LPU83_1407 – Peptidyl-prolyl cis-trans isomerase SurA in Rhizobium favelukesii

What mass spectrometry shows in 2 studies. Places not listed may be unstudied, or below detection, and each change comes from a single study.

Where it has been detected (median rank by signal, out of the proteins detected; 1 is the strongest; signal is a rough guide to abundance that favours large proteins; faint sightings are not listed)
- cultured cells — rank 310 of 3300 (1 study)

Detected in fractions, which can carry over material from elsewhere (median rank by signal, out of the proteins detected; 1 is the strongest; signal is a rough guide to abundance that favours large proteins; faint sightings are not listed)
- cultured cells, membranes — rank 150 of 2800 (1 study)
- cultured cells, culture medium — rank 180 of 1000 (1 study)